== Proteins in the sheared surface pilus fraction of wild-type Synechocystis sp. PCC 6803 (1 to 408 of 2044) ==

Type IV pili are thin surface filaments that the cyanobacterium Synechocystis sp. PCC 6803 uses for surface motility, phototaxis and uptake of DNA. Wild-type cells of the motile PCC-M substrain were grown for eight days on glucose-supplemented agar plates to promote piliation. They were then resuspended in buffer and vortexed to shear off surface filaments, and the released proteins in the cell-free supernatant were precipitated with ammonium sulfate for analysis.

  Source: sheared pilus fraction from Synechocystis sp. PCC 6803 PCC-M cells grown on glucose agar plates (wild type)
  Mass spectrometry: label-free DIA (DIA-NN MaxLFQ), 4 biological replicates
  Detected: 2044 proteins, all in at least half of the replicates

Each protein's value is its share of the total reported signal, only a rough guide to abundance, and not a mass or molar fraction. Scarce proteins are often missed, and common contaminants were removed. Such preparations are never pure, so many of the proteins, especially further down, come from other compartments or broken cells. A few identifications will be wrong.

  sll1694: 11%
  futA2 – Iron uptake protein A2: 7.7%
  cpcA – C-phycocyanin alpha subunit: 5.4%
  apcA – Allophycocyanin alpha chain: 5.2%
  cpcB – C-phycocyanin beta subunit: 4.3%
  sll0654 – Alkaline phosphatase: 3%
  apcB – Allophycocyanin beta chain: 2.9%
  slr0447: 1.4%
  cpcG – Phycobilisome rod-core linker polypeptide CpcG: 1.3%
  psaB – Photosystem I P700 chlorophyll a apoprotein A2: 1.1%
  psaA – Photosystem I P700 chlorophyll a apoprotein A1: 1.1%
  sll0721 – Leukotoxin LtA: 1%
  sll0656: 0.99%
  glnB – Nitrogen regulatory protein P-II: 0.94%
  psbV – Photosystem II extrinsic protein V: 0.89%
  sll0680: 0.86%
  cpcC1 – Phycobilisome 32.1 kDa linker polypeptide, phycocyanin-associated, rod 1: 0.8%
  psaL – Photosystem I reaction center subunit XI: 0.7%
  cpcC2 – Phycobilisome 32.1 kDa linker polypeptide, phycocyanin-associated, rod 2: 0.69%
  sll1426 – Sll1426 protein: 0.68%
  slr1963 – Orange carotenoid-binding protein: 0.63%
  apcE – Phycobiliprotein ApcE: 0.62%
  sll1785 – Sll1785 protein: 0.57%
  atpA – ATP synthase subunit alpha: 0.57%
  slr1485 – Slr1485 protein: 0.56%
  nrtA – Nitrate/nitrite binding protein NrtA: 0.56%
  psaF – Photosystem I reaction center subunit III: 0.52%
  slr1247: 0.51%
  slr1667 – Slr1667 protein: 0.49%
  futA1 – Iron uptake protein A1: 0.48%
  psaD – Photosystem I reaction center subunit II: 0.47%
  ccmK2 – Carboxysome shell protein CcmK2: 0.46%
  slr0581 – Slr0581 protein: 0.45%
  psbO – Photosystem II extrinsic protein O: 0.45%
  gap2 – Glyceraldehyde-3-phosphate dehydrogenase 2: 0.45%
  fbaA – Fructose-bisphosphate aldolase class 2: 0.44%
  tuf – Elongation factor Tu: 0.44%
  sll0227 – Probable peptidyl-prolyl cis-trans isomerase sll0227: 0.43%
  isiA – Iron stress-induced chlorophyll-binding protein: 0.41%
  psaE – Photosystem I reaction center subunit IV: 0.4%
  psbC – Photosystem II CP43 reaction center protein: 0.39%
  sll1491 – Uncharacterized WD repeat-containing protein sll1491: 0.39%
  glnA – Glutamine synthetase: 0.37%
  cbbL – Ribulose bisphosphate carboxylase large chain: 0.37%
  sll0293 – Sll0293 protein: 0.37%
  sll1009: 0.34%
  slr2018 – Slr2018 protein: 0.32%
  apcC – Phycobilisome 7.8 kDa linker polypeptide, allophycocyanin-associated, core: 0.31%
  slr1704 – Slr1704 protein: 0.3%
  psaC – Photosystem I iron-sulfur center: 0.3%
  psbU – Photosystem II extrinsic protein U: 0.3%
  sll0064 – Sll0064 protein: 0.3%
  atpD – ATP synthase subunit beta: 0.29%
  slr2094 – D-fructose 1,6-bisphosphatase class 2/sedoheptulose 1,7-bisphosphatase: 0.29%
  groEL1 – Chaperonin GroEL 1: 0.28%
  cbbS – Ribulose bisphosphate carboxylase small subunit: 0.27%
  cpcD – Phycobilisome 8.9 kDa linker polypeptide, phycocyanin-associated, rod: 0.27%
  sll0319 – Sll0319 protein: 0.26%
  slr1761: 0.26%
  psbA2 – Photosystem II protein D1 2: 0.26%
  chr1_163525: 0.26%
  ccmK1 – Carboxysome shell protein CcmK1: 0.24%
  petE – Plastocyanin: 0.23%
  rpsC – Small ribosomal subunit protein uS3: 0.23%
  slr0841 – Slr0841 protein: 0.22%
  sll1306 – Sll1306 protein: 0.22%
  sll1762 – Sll1762 protein: 0.22%
  slr1944 – Slr1944 protein: 0.22%
  sll1873 – Sll1873 protein: 0.21%
  sll0997 – Probable thylakoid lumen protein sll0997: 0.21%
  lexA – Transcription regulator LexA: 0.21%
  groEL2 – Chaperonin GroEL 2: 0.21%
  slr1198 – Rehydrin: 0.21%
  sll1089 – Sll1089 protein: 0.2%
  sll1835 – Sll1835 protein: 0.2%
  psbD – Photosystem II D2 protein: 0.2%
  sll1892 – Sll1892 protein: 0.19%
  slr1940 – Slr1940 protein: 0.19%
  sll1837 – Sll1837 protein: 0.19%
  psbB – Photosystem II CP47 reaction center protein: 0.18%
  ccmM – Carboxysome assembly protein CcmM: 0.18%
  trxA – Thioredoxin: 0.18%
  hpf – Ribosome hibernation promotion factor: 0.18%
  rpsL – Small ribosomal subunit protein uS12: 0.16%
  sll1070: 0.16%
  rplL – Large ribosomal subunit protein bL12: 0.16%
  apcF – Allophycocyanin subunit beta-18: 0.15%
  slr1128 – Uncharacterized protein slr1128: 0.15%
  sll0588 – Sll0588 protein: 0.15%
  sll0872 – Sll0872 protein: 0.15%
  slr5088 – Slr5088 protein: 0.14%
  petH – Ferredoxin--NADP reductase: 0.14%
  rpsD – Small ribosomal subunit protein uS4: 0.14%
  gnd – 6-phosphogluconate dehydrogenase, decarboxylating: 0.14%
  chr1_123830: 0.14%
  chr1_264450: 0.14%
  sll1621 – Peroxiredoxin sll1621: 0.13%
  sll1106 – Sll1106 protein: 0.13%
  rpsE – Small ribosomal subunit protein uS5: 0.13%
  sll0408 – Putative thylakoid lumen peptidyl-prolyl cis-trans isomerase sll0408: 0.13%
  ilvD – Dihydroxy-acid dehydratase: 0.13%
  dnaK2 – Chaperone protein DnaK2: 0.13%
  petB – Cytochrome b6: 0.13%
  eno – Enolase: 0.12%
  rplB – Large ribosomal subunit protein uL2: 0.12%
  rpoC1 – DNA-directed RNA polymerase subunit gamma: 0.12%
  slr0559: 0.12%
  slr1908 – Slr1908 protein: 0.12%
  pgk – Phosphoglycerate kinase: 0.12%
  ahcY – Adenosylhomocysteinase: 0.12%
  psbE – Cytochrome b559 subunit alpha: 0.11%
  atpG – ATP synthase gamma chain: 0.11%
  slr2101 – Slr2101 protein: 0.11%
  chr1_265240: 0.11%
  ilvC – Ketol-acid reductoisomerase (NADP(+)): 0.11%
  slr1854 – Slr1854 protein: 0.11%
  sll0224 – Sll0224 protein: 0.11%
  chr1_11522: 0.1%
  slr0013 – Slr0013 protein: 0.1%
  apcD – Allophycocyanin subunit alpha-B: 0.1%
  hup – DNA-binding protein HU: 0.1%
  ssr1480 – RNA-binding protein: 0.097%
  sll0723 – Sll0723 protein: 0.096%
  pnp – Polyribonucleotide nucleotidyltransferase: 0.094%
  rplE – Large ribosomal subunit protein uL5: 0.092%
  tsf – Elongation factor Ts: 0.092%
  slr1744: 0.089%
  slr1150 – Slr1150 protein: 0.089%
  slr1410 – Uncharacterized WD repeat-containing protein slr1410: 0.088%
  groES – Co-chaperonin GroES: 0.086%
  sll0359 – Sll0359 protein: 0.086%
  prk – Phosphoribulokinase: 0.086%
  katG – Catalase-peroxidase: 0.086%
  fusA – Elongation factor G 1: 0.086%
  sll0108 – Putative ammonium transporter sll0108: 0.086%
  rpoA – DNA-directed RNA polymerase subunit alpha: 0.085%
  sll0470 – Sll0470 protein: 0.083%
  slr1722: 0.082%
  rpoB – DNA-directed RNA polymerase subunit beta: 0.082%
  slr1841 – Slr1841 protein: 0.082%
  petC2 – Cytochrome b6-f complex iron-sulfur subunit 2: 0.081%
  slr2025 – Slr2025 protein: 0.079%
  slr1668 – Slr1668 protein: 0.079%
  sll1559 – Soluble hydrogenase 42 kD subunit: 0.078%
  pstB2 – Phosphate import ATP-binding protein PstB 2: 0.078%
  rpsQ – Small ribosomal subunit protein uS17: 0.076%
  rplC – Large ribosomal subunit protein uL3: 0.076%
  slr2017 – Slr2017 protein: 0.076%
  sll0595 – Sll0595 protein: 0.075%
  slr1753 – Slr1753 protein: 0.074%
  rplQ – Large ribosomal subunit protein bL17: 0.074%
  rplA – Large ribosomal subunit protein uL1: 0.073%
  hemE – Uroporphyrinogen decarboxylase: 0.073%
  glgC – Glucose-1-phosphate adenylyltransferase: 0.073%
  rplD – Large ribosomal subunit protein uL4: 0.072%
  chr1_115955: 0.072%
  slr0147 – Slr0147 protein: 0.072%
  slr1852 – Slr1852 protein: 0.072%
  rpsB – Small ribosomal subunit protein uS2: 0.072%
  slr0442 – Slr0442 protein: 0.072%
  serA – D-3-phosphoglycerate dehydrogenase: 0.071%
  slr0244 – Slr0244 protein: 0.071%
  slr0168 – Slr0168 protein: 0.07%
  slr0708 – Slr0708 protein: 0.07%
  slr1924 – D-alanyl-D-alanine carboxypeptidase: 0.069%
  sll1665 – Sll1665 protein: 0.068%
  icd – Isocitrate dehydrogenase [NADP]: 0.068%
  sat – Sulfate adenylyltransferase: 0.068%
  gap1 – Glyceraldehyde-3-phosphate dehydrogenase 1: 0.067%
  rplM – Large ribosomal subunit protein uL13: 0.067%
  slr1409 – WD repeat-containing protein slr1409: 0.066%
  slr2005 – Slr2005 protein: 0.066%
  murQ – N-acetylmuramic acid 6-phosphate etherase: 0.065%
  slr1266 – Slr1266 protein: 0.065%
  slr1173 – Slr1173 protein: 0.063%
  slr0151 – Slr0151 protein: 0.063%
  rpsH – Small ribosomal subunit protein uS8: 0.062%
  sll1483 – Protein sll1483: 0.062%
  sll0041 – Putative methyl-accepting chemotaxis protein sll0041: 0.062%
  lpdA – Dihydrolipoyl dehydrogenase: 0.061%
  ndk – Nucleoside diphosphate kinase: 0.06%
  slr1251 – Peptidyl-prolyl cis-trans isomerase slr1251: 0.06%
  phaB – Acetoacetyl-CoA reductase: 0.06%
  sll0314 – Sll0314 protein: 0.059%
  rplF – Large ribosomal subunit protein uL6: 0.059%
  rplS – Large ribosomal subunit protein bL19: 0.059%
  sll1891 – Sll1891 protein: 0.059%
  slr0193 – RNA-binding protein: 0.058%
  sll0934: 0.057%
  sll0381 – Sll0381 protein: 0.057%
  slr1751: 0.056%
  slr0288: 0.056%
  ndhK1 – NAD(P)H-quinone oxidoreductase subunit K 1: 0.056%
  pheT – Phenylalanine--tRNA ligase beta subunit: 0.056%
  slr0518: 0.056%
  sll1338 – Sll1338 protein: 0.056%
  slr1232 – Slr1232 protein: 0.055%
  petA – Cytochrome f: 0.054%
  clpP1 – ATP-dependent Clp protease proteolytic subunit 1: 0.054%
  slr0898: 0.054%
  rps1A – Small ribosomal subunit protein bS1A: 0.054%
  purH – Bifunctional purine biosynthesis protein PurH: 0.053%
  sodB – Superoxide dismutase [Fe]: 0.052%
  sphX – Protein SphX: 0.052%
  slr0380 – Slr0380 protein: 0.051%
  tig – Trigger factor: 0.051%
  rpoC2 – DNA-directed RNA polymerase subunit beta': 0.051%
  mrgA – Protein MrgA: 0.051%
  slr1367: 0.05%
  sll1532 – Sll1532 protein: 0.05%
  ftsH4 – ATP-dependent zinc metalloprotease FtsH 4: 0.049%
  slr0695 – Slr0695 protein: 0.048%
  chr1_286222: 0.048%
  sll0822 – Sll0822 protein: 0.048%
  slr1855 – Slr1855 protein: 0.048%
  atpF – ATP synthase subunit b: 0.047%
  mnmE – tRNA modification GTPase MnmE: 0.047%
  sll1130 – Sll1130 protein: 0.047%
  rpsM – Small ribosomal subunit protein uS13: 0.047%
  sll1536: 0.046%
  ssl3364 – Ssl3364 protein: 0.046%
  rpsJ – Small ribosomal subunit protein uS10: 0.046%
  chlP – Geranylgeranyl diphosphate reductase: 0.045%
  chr1_302301: 0.045%
  sll0020: 0.044%
  rplU – Large ribosomal subunit protein bL21: 0.044%
  sll1784 – Sll1784 protein: 0.044%
  clpP3 – Probable ATP-dependent Clp protease proteolytic subunit 3: 0.044%
  clpR – Putative ATP-dependent Clp protease proteolytic subunit-like: 0.043%
  pstB1 – Phosphate import ATP-binding protein PstB 1: 0.043%
  sll0394 – Sll0394 protein: 0.043%
  sll1721: 0.042%
  slr0051: 0.042%
  frr – Ribosome-recycling factor: 0.042%
  por – Light-dependent protochlorophyllide reductase: 0.042%
  slr1277: 0.042%
  slr0333 – Slr0333 protein: 0.042%
  sll1561: 0.042%
  hemF – Oxygen-dependent coproporphyrinogen-III oxidase: 0.042%
  rplI – Large ribosomal subunit protein bL9: 0.042%
  sll0645 – Sll0645 protein: 0.041%
  psb28 – Photosystem II reaction center Psb28 protein: 0.041%
  dapL – LL-diaminopimelate aminotransferase: 0.041%
  sll0051 – Sll0051 protein: 0.041%
  rplN – Large ribosomal subunit protein uL14: 0.041%
  sll1358 – Sll1358 protein: 0.041%
  sll0576 – HrEpiB: 0.041%
  slr0001 – Slr0001 protein: 0.041%
  fabG – 3-oxoacyl-[acyl-carrier-protein] reductase: 0.04%
  rpsO – Small ribosomal subunit protein uS15: 0.04%
  sll0185 – Sll0185 protein: 0.04%
  argF – Ornithine carbamoyltransferase: 0.039%
  slr1590 – Slr1590 protein: 0.039%
  slr1127 – Slr1127 protein: 0.039%
  pepA – Probable cytosol aminopeptidase: 0.039%
  chr1_280681: 0.039%
  slr1020: 0.039%
  chr1_292135: 0.038%
  zwf – Glucose-6-phosphate 1-dehydrogenase: 0.038%
  slr1236 – Slr1236 protein: 0.038%
  rplJ – Large ribosomal subunit protein uL10: 0.038%
  slr0049 – Carboxyaminopropylagmatine dehydrogenase: 0.038%
  argG – Argininosuccinate synthase: 0.038%
  chr1_34160: 0.038%
  slr1407 – Slr1407 protein: 0.037%
  fabF – 3-oxoacyl-[acyl-carrier-protein] synthase 2: 0.037%
  psaK2 – Photosystem I reaction center subunit PsaK 2: 0.037%
  hemB – Delta-aminolevulinic acid dehydratase: 0.037%
  sll1021 – Flotillin family inner membrane protein sll1021: 0.037%
  rpmA – Large ribosomal subunit protein bL27: 0.037%
  rnj – Ribonuclease J: 0.037%
  leuB – 3-isopropylmalate dehydrogenase: 0.036%
  rpsG – Small ribosomal subunit protein uS7: 0.036%
  slr0606 – Slr0606 protein: 0.036%
  slr0420 – Slr0420 protein: 0.036%
  sll0572 – Sll0572 protein: 0.036%
  ftsH3 – ATP-dependent zinc metalloprotease FtsH 3: 0.035%
  slr0006 – L-threonylcarbamoyladenylate synthase: 0.035%
  sll1298 – Putative carboxymethylenebutenolidase: 0.035%
  rplY – Large ribosomal subunit protein bL25: 0.035%
  sll1380 – Sll1380 protein: 0.035%
  slr0455 – Slr0455 protein: 0.035%
  gltS – Ferredoxin-dependent glutamate synthase 2: 0.035%
  slr2144 – Slr2144 protein: 0.035%
  sll1270: 0.035%
  slr0453 – Probable phosphoketolase: 0.035%
  argJ – Arginine biosynthesis bifunctional protein ArgJ: 0.035%
  dfa1 – Diflavin flavoprotein A 1: 0.035%
  slr1934: 0.035%
  aspC – Aspartate aminotransferase: 0.034%
  sll1825 – Aklaviketone reductase: 0.034%
  slr1506 – Slr1506 protein: 0.034%
  rpmB – Large ribosomal subunit protein bL28: 0.034%
  acnB – Aconitate hydratase B: 0.034%
  pgi – Glucose-6-phosphate isomerase: 0.033%
  slr1403 – Slr1403 protein: 0.033%
  slr1160 – Slr1160 protein: 0.033%
  chr1_279789: 0.033%
  rpsI – Small ribosomal subunit protein uS9: 0.033%
  ssl2874 – Putative regulatory protein ssl2874: 0.033%
  slr6012 – Slr6012 protein: 0.033%
  slr0552 – Slr0552 protein: 0.033%
  slr1681 – Slr1681 protein: 0.033%
  chr1_66945: 0.033%
  slr1772 – Slr1772 protein: 0.033%
  sll1841: 0.033%
  hemC – Porphobilinogen deaminase: 0.032%
  fabI – Enoyl-[acyl-carrier-protein] reductase [NADH] FabI: 0.032%
  sll0022 – Sll0022 protein: 0.032%
  slr1535 – Slr1535 protein: 0.032%
  sll0395 – phosphoglycerate mutase (2,3-diphosphoglycerate-dependent): 0.032%
  pgl – 6-phosphogluconolactonase: 0.032%
  efp – Elongation factor P: 0.032%
  slr1699 – Slr1699 protein: 0.032%
  purA – Adenylosuccinate synthetase: 0.031%
  sll1304 – Probable ketose 3-epimerase: 0.031%
  sll0529 – Sll0529 protein: 0.031%
  slr0743: 0.031%
  sll1583: 0.031%
  slr0144 – Slr0144 protein: 0.03%
  sll1656 – Sll1656 protein: 0.03%
  ssr2998: 0.03%
  atpC – ATP synthase epsilon chain: 0.03%
  glgP – Glycogen phosphorylase: 0.03%
  slr2004 – Slr2004 protein: 0.03%
  slr0938: 0.03%
  sll1315 – Sll1315 protein: 0.03%
  rpsK – Small ribosomal subunit protein uS11: 0.029%
  slr1962 – Slr1962 protein: 0.029%
  gpx2 – Hydroperoxy fatty acid reductase Gpx2: 0.029%
  sll1150 – Sll1150 protein: 0.029%
  gatA – Glutamyl-tRNA(Gln) amidotransferase subunit A: 0.029%
  chlI – Magnesium-chelatase subunit ChlI: 0.029%
  rpe – Ribulose-phosphate 3-epimerase: 0.029%
  glgA2 – Probable glycogen synthase 2: 0.029%
  chr1_281268: 0.028%
  bfrA – Bacterial ferritin: 0.028%
  slr0565 – Slr0565 protein: 0.028%
  carA – Carbamoyl phosphate synthase small chain: 0.028%
  ppsA – Phosphoenolpyruvate synthase: 0.027%
  slr0149 – Slr0149 protein: 0.027%
  opcA – Putative OxPP cycle protein OpcA: 0.027%
  vipp1 – Membrane-associated protein Vipp1: 0.027%
  argZ – Bifunctional arginine dihydrolase/ornithine cyclodeaminase ArgZ: 0.027%
  slr1540 – UDP-glucose 4-epimerase: 0.027%
  slr1931 – Slr1931 protein: 0.027%
  rpiA – Ribose-5-phosphate isomerase A: 0.027%
  sll0915: 0.027%
  psb27 – Photosystem II lipoprotein Psb27: 0.027%
  slr1617 – Slr1617 protein: 0.027%
  rplO – Large ribosomal subunit protein uL15: 0.026%
  ycf4 – Photosystem I assembly protein Ycf4: 0.026%
  ilvE – Probable branched-chain-amino-acid aminotransferase: 0.026%
  cpcT – Chromophore lyase CpcT/CpeT: 0.026%
  slr0063: 0.026%
  slr0106 – Slr0106 protein: 0.026%
  atpB – ATP synthase subunit a: 0.026%
  sigA – RNA polymerase sigma factor SigA: 0.026%
  slr1735 – ABC transporter: 0.026%
  gabD – Probable succinate-semialdehyde dehydrogenase [NADP(+)]: 0.025%
  sll0830 – Elongation factor G-like protein: 0.025%
  sll1533: 0.025%
  sll1388 – Universal stress protein Sll1388: 0.025%
  rpsP – Small ribosomal subunit protein bS16: 0.025%
  sll1667: 0.025%
  slr1028 – Slr1028 protein: 0.025%
  slr1391 – Slr1391 protein: 0.025%
  slr1201 – Slr1201 protein: 0.025%
  recA – Protein RecA: 0.025%
  gltB – Ferredoxin-dependent glutamate synthase 1: 0.025%
  aroC – Chorismate synthase: 0.025%
  slr0280 – Slr0280 protein: 0.025%
  petD – Cytochrome b6-f complex subunit 4: 0.025%
  sll1486 – Sll1486 protein: 0.025%
  slr0191: 0.024%
  sll1218: 0.024%
  guaA – GMP synthase [glutamine-hydrolyzing]: 0.024%
  ssb – Single-stranded DNA-binding protein 1: 0.024%
  minD – Septum site-determining protein MinD: 0.024%
  rpsS – Small ribosomal subunit protein uS19: 0.024%
  slr0161: 0.024%
  kaiC3 – Circadian clock protein KaiC3: 0.024%
  slr0226 – Slr0226 protein: 0.024%
  ftsZ – Cell division protein FtsZ: 0.024%
  cpcL – Photosystem I-associated linker protein CpcL: 0.024%
  sll0430: 0.024%
  sll1514: 0.024%
  slr0105 – Slr0105 protein: 0.024%
  dnaJ1 – Chaperone protein DnaJ 1: 0.024%
  rplR – Large ribosomal subunit protein uL18: 0.024%
  hhoA – Putative serine protease HhoA: 0.024%
  slr1227: 0.024%
  sll1682 – Alanine dehydrogenase: 0.023%
  gdhA – NADP-specific glutamate dehydrogenase: 0.023%
  hemL – Glutamate-1-semialdehyde 2,1-aminomutase: 0.023%
  spkC – Serine/threonine-protein kinase C: 0.023%
  slr0821 – Putative sulfur carrier protein slr0821: 0.023%
  cphA – Cyanophycin synthetase: 0.023%
  fusB – Elongation factor G 2: 0.023%
  sll0518 – Sll0518 protein: 0.023%
  thiC – Phosphomethylpyrimidine synthase: 0.023%
  slr0039 – Uncharacterized protein slr0039: 0.023%
  frmA – S-(hydroxymethyl)glutathione dehydrogenase: 0.023%
  sll1654 – Universal stress protein Sll1654: 0.023%
  dnaK1 – Chaperone protein dnaK1: 0.023%
  slr1958 – Slr1958 protein: 0.023%
  yidC – Membrane protein insertase YidC: 0.023%
  sll0781 – Sll0781 protein: 0.023%

The major pilin PilA1 (sll1694) ranks first, as expected for a sheared pilus preparation, followed by the periplasmic iron-binding protein FutA2 and then phycocyanin and allophycocyanin subunits; a secreted alkaline phosphatase is also high. Phycobilisome, photosystem and other intracellular proteins are prominent. This is a crude extracellular fraction, and these proteins most likely come from cells that lysed during harvest rather than from the pili themselves.